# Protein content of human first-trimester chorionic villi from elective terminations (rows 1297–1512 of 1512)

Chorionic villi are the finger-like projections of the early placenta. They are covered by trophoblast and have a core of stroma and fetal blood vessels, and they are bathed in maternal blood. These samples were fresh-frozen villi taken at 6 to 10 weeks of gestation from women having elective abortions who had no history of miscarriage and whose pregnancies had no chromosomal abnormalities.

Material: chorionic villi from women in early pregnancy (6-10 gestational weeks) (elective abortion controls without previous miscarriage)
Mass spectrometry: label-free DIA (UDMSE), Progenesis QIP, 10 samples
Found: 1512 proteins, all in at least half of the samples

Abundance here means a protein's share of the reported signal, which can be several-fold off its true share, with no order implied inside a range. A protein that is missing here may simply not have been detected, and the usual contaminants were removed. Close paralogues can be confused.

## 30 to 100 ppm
ACTBL2 (Beta-actin-like protein 2)
APRT (Adenine phosphoribosyltransferase)
CKMT2 (Creatine kinase S-type, mitochondrial)
CPNE5 (Copine-5)
DDX52 (Probable ATP-dependent RNA helicase DDX52)
DUSP9 (Dual specificity protein phosphatase 9)
EFHD1 (EF-hand domain-containing protein D1)
FLT1 (Vascular endothelial growth factor receptor 1)
GLRX (Glutaredoxin-1)
H1-1 (Histone H1.1)
H1-4/H1-3 (Histone H1.4)
HSP90AB4P (Putative heat shock protein HSP 90-beta 4)
IBTK (Inhibitor of Bruton tyrosine kinase)
ITIH2 (Inter-alpha-trypsin inhibitor heavy chain H2)
LDHC (L-lactate dehydrogenase C chain)
LEP (Leptin)
LOX (Protein-lysine 6-oxidase)
MYL9 (Myosin regulatory light polypeptide 9)
NOXA1 (NADPH oxidase activator 1)
P4HA1 (Prolyl 4-hydroxylase subunit alpha-1)
PSMB3 (Proteasome subunit beta type-3)
PSMC5 (26S proteasome regulatory subunit 8)
RAB3D (Ras-related protein Rab-3D)
RASGEF1B (Ras-GEF domain-containing family member 1B)
RDH11 (Retinol dehydrogenase 11)
RPL3L (Ribosomal protein uL3-like)
RPRD1B (Regulation of nuclear pre-mRNA domain-containing protein 1B)
SRP19 (Signal recognition particle 19 kDa protein)
VAT1 (Synaptic vesicle membrane protein VAT-1 homolog)
ZC3H7B (Zinc finger CCCH domain-containing protein 7B)

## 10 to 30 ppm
ABCD3 (ATP-binding cassette sub-family D member 3)
ABL2 (Tyrosine-protein kinase ABL2)
ALDOC (Fructose-bisphosphate aldolase C)
ALG1L2 (Putative glycosyltransferase ALG1L2)
ANK1 (Ankyrin-1)
ANKRD20A2P/ANKRD20A1/ANKRD20A3P/… (Putative ankyrin repeat domain-containing protein 20A2)
ANXA7 (Annexin A7)
ANXA8L1 (Annexin A8-like protein 1)
ATF7IP2 (Activating transcription factor 7-interacting protein 2)
B2M (Beta-2-microglobulin)
B4GALT1 (Beta-1,4-galactosyltransferase 1)
BCL2L13 (Bcl-2-like protein 13)
BUB3 (Mitotic checkpoint protein BUB3)
C21orf58 (Uncharacterized protein C21orf58)
C8G (Complement component C8 gamma chain)
CAPZA3 (F-actin-capping protein subunit alpha-3)
CASKIN2 (Caskin-2)
CAV1 (Caveolin-1)
CAV3 (Caveolin-3)
CBR3 (Carbonyl reductase [NADPH] 3)
CCDC137 (Coiled-coil domain-containing protein 137)
CCDC185 (Coiled-coil domain-containing protein 185)
CCDC186 (Coiled-coil domain-containing protein 186)
CDK5RAP3 (CDK5 regulatory subunit-associated protein 3)
CIB1 (Calcium and integrin-binding protein 1)
CISD2 (CDGSH iron-sulfur domain-containing protein 2)
COBLL1 (Cordon-bleu protein-like 1)
COLGALT1 (Procollagen galactosyltransferase 1)
CTSL (Procathepsin L)
CYP26B1 (Cytochrome P450 26B1)
DDX39B (Spliceosome RNA helicase DDX39B)
DECR1 (2,4-dienoyl-CoA reductase [(3E)-enoyl-CoA-producing], mitochondrial)
DEK (Protein DEK)
DNAJC3 (DnaJ homolog subfamily C member 3)
EIF2S2 (Eukaryotic translation initiation factor 2 subunit 2)
EIF2S3 (Eukaryotic translation initiation factor 2 subunit 3)
EIF3L (Eukaryotic translation initiation factor 3 subunit L)
ETHE1 (Persulfide dioxygenase ETHE1, mitochondrial)
FAHD1 (Oxaloacetate tautomerase FAHD1, mitochondrial)
FKBP10 (Peptidyl-prolyl cis-trans isomerase FKBP10)
FSTL1 (Follistatin-related protein 1)
GM2A (Ganglioside GM2 activator)
GNB1 (Guanine nucleotide-binding protein G(I)/G(S)/G(T) subunit beta-1)
GNB4 (Guanine nucleotide-binding protein subunit beta-4)
GPX3 (Glutathione peroxidase 3)
GRB2 (Growth factor receptor-bound protein 2)
H2BC20P/H2BC19P (Putative histone H2B type 2-C)
HLA-G (HLA class I histocompatibility antigen, alpha chain G)
HMGB2 (High mobility group protein B2)
HPGD (15-hydroxyprostaglandin dehydrogenase [NAD(+)])
HSP90AB2P (Putative heat shock protein HSP 90-beta 2)
HSPA4L (Heat shock 70 kDa protein 4L)
IGFBP1 (Insulin-like growth factor-binding protein 1)
KHDRBS2 (KH domain-containing, RNA-binding, signal transduction-associated protein 2)
LINC00336 (Putative uncharacterized protein encoded by LINC00336)
MAN1C1 (Mannosyl-oligosaccharide 1,2-alpha-mannosidase IC)
MARCKS (Myristoylated alanine-rich C-kinase substrate)
METTL4 (N(6)-adenine-specific methyltransferase METTL4)
MLEC (Malectin)
MLKL (Mixed lineage kinase domain-like protein)
MRPL40 (Large ribosomal subunit protein mL40)
MTX2 (Metaxin-2)
MYDGF (Myeloid-derived growth factor)
NAGK (N-acetyl-D-glucosamine kinase)
NDUFA11 (NADH dehydrogenase [ubiquinone] 1 alpha subcomplex subunit 11)
NFKBIL1 (NF-kappa-B inhibitor-like protein 1)
OTUB1 (Ubiquitin thioesterase OTUB1)
PAICS (Bifunctional phosphoribosylaminoimidazole carboxylase/phosphoribosylaminoimidazole succinocarboxamide synthetase)
PARG (Poly(ADP-ribose) glycohydrolase)
PDS5A (Sister chromatid cohesion protein PDS5 homolog A)
PDS5B (Sister chromatid cohesion protein PDS5 homolog B)
PECAM1 (Platelet endothelial cell adhesion molecule)
PGLS (6-phosphogluconolactonase)
PIGT (GPI-anchor transamidase component PIGT)
PIK3CD-AS1 (Putative uncharacterized protein PIK3CD-AS1)
PON1 (Serum paraoxonase/arylesterase 1)
PPP1CA (Serine/threonine-protein phosphatase PP1-alpha catalytic subunit)
PSG11 (Pregnancy-specific beta-1-glycoprotein 11)
RAB13 (Ras-related protein Rab-13)
RAB33B (Ras-related protein Rab-33B)
RAB37 (Ras-related protein Rab-37)
RAB5B (Ras-related protein Rab-5B)
RBM47 (RNA-binding protein 47)
RNF187 (E3 ubiquitin-protein ligase RNF187)
RPL26L1 (Ribosomal protein uL24-like)
RPL36AL (Ribosomal protein eL42-like)
RSL1D1 (Ribosomal L1 domain-containing protein 1)
SAR1B (Small COPII coat GTPase SAR1B)
SEPTIN14 (Septin-14)
SLC29A1 (Equilibrative nucleoside transporter 1)
SNRPB/SNRPN (Small nuclear ribonucleoprotein-associated proteins B and B')
SPP1 (Osteopontin)
SPTLC1 (Serine palmitoyltransferase 1)
SRPRB (Signal recognition particle receptor subunit beta)
SRPX (Sushi repeat-containing protein SRPX)
SRSF8 (Serine/arginine-rich splicing factor 8)
SSRP1 (FACT complex subunit SSRP1)
STAG1 (Cohesin subunit SA-1)
TBC1D2 (TBC1 domain family member 2A)
TEF (Thyrotroph embryonic factor)
THBS1 (Thrombospondin-1)
TPD52 (Tumor protein D52)
TUBA4A (Tubulin alpha-4A chain)
TUBB2A/TUBB2B (Tubulin beta-2A chain)
UQCRB (Cytochrome b-c1 complex subunit 7)
ZNF830 (Zinc finger protein 830)

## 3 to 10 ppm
AGT (Angiotensinogen)
AIFM2 (Ferroptosis suppressor protein 1)
ALAD (Delta-aminolevulinic acid dehydratase)
ARF6 (ADP-ribosylation factor 6)
ATP1A1-AS1 (Putative uncharacterized protein ATP1A1-AS1)
ATPSCKMT (ATP synthase subunit C lysine N-methyltransferase)
C4A (Complement C4-A)
CACYBP (Calcyclin-binding protein)
CAMK2D (Calcium/calmodulin-dependent protein kinase type II subunit delta)
CBX1 (Chromobox protein homolog 1)
CCDC89 (Coiled-coil domain-containing protein 89)
CDC37 (Hsp90 co-chaperone Cdc37)
CHCHD3 (MICOS complex subunit MIC19)
CHD2 (Chromodomain-helicase-DNA-binding protein 2)
COPZ1 (Coatomer subunit zeta-1)
DNAJA3 (DnaJ homolog subfamily A member 3, mitochondrial)
DPP9 (Dipeptidyl peptidase 9)
EIF4B (Eukaryotic translation initiation factor 4B)
EIF4G2 (Eukaryotic translation initiation factor 4 gamma 2)
GLUD2 (Glutamate dehydrogenase 2, mitochondrial)
GNB2 (Guanine nucleotide-binding protein G(I)/G(S)/G(T) subunit beta-2)
H1-10 (Histone H1.10)
H1-6 (Histone H1t)
HADH (Hydroxyacyl-coenzyme A dehydrogenase, mitochondrial)
HSPA1L (Heat shock 70 kDa protein 1-like)
HTRA2 (Serine protease HTRA2, mitochondrial)
INSL6 (Insulin-like peptide INSL6)
LAMTOR1 (Ragulator complex protein LAMTOR1)
LUZP2 (Leucine zipper protein 2)
MFNG (Beta-1,3-N-acetylglucosaminyltransferase manic fringe)
MMP2 (72 kDa type IV collagenase)
NENF (Neudesin)
PABPC3 (Polyadenylate-binding protein 3)
PAFAH1B2 (Platelet-activating factor acetylhydrolase IB subunit alpha2)
PFDN2 (Prefoldin subunit 2)
PIAS3 (E3 SUMO-protein ligase PIAS3)
POTEE (POTE ankyrin domain family member E)
PRAMEF12/PRAMEF8/PRAMEF7 (PRAME family member 12)
PRDM13 (PR domain zinc finger protein 13)
PTPA (Serine/threonine-protein phosphatase 2A activator)
RAB18 (Ras-related protein Rab-18)
RAB3A (Ras-related protein Rab-3A)
RAP1A (Ras-related protein Rap-1A)
RNF224 (RING finger protein 224)
RPS28 (Small ribosomal subunit protein eS28)
RPS4Y2 (Small ribosomal subunit protein eS4, Y isoform 2)
S100A13 (Protein S100-A13)
SERPINB6 (Serpin B6)
SLC22A11 (Solute carrier family 22 member 11)
SLC25A11 (Mitochondrial 2-oxoglutarate/malate carrier protein)
TIMP3 (Metalloproteinase inhibitor 3)
TRPM4 (Transient receptor potential cation channel subfamily M member 4)
TSPO (Translocator protein)
TUBB4A (Tubulin beta-4A chain)
UBE2L5 (Ubiquitin-conjugating enzyme E2 L5)
UTS2 (Urotensin-2)

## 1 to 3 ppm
APOA5 (Apolipoprotein A-V)
DDX39A (ATP-dependent RNA helicase DDX39A)
FKBP3 (Peptidyl-prolyl cis-trans isomerase FKBP3)
GNAT2 (Guanine nucleotide-binding protein G(t) subunit alpha-2)
IGKV3-20/IGKV3D-20 (Immunoglobulin kappa variable 3-20)
IGLV3-21/IGLV3-9 (Immunoglobulin lambda variable 3-21)
MARCHF7 (E3 ubiquitin-protein ligase MARCHF7)
NR1I3 (Nuclear receptor subfamily 1 group I member 3)
PFKP (ATP-dependent 6-phosphofructokinase, platelet type)
POTEJ (POTE ankyrin domain family member J)
PROCR (Endothelial protein C receptor)
RAP1GAP (Rap1 GTPase-activating protein 1)
RXRG (Retinoic acid receptor RXR-gamma)
SEC61B (Protein transport protein Sec61 subunit beta)
SURF2 (Surfeit locus protein 2)
TRBV27 (T cell receptor beta variable 27)
TUBA1C (Tubulin alpha-1C chain)

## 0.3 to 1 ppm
ACOT13 (Acyl-coenzyme A thioesterase 13)
H2BC12/H2BC5/H2BC4/… (Histone H2B type 1-K)
PVALEF (Parvalbumin-like EF-hand-containing protein)
SLC25A37 (Mitoferrin-1)
TBC1D32 (Protein broad-minded)

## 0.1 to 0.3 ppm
CCDC144CP (Putative coiled-coil domain-containing protein 144C)
RAB2B (Ras-related protein Rab-2B)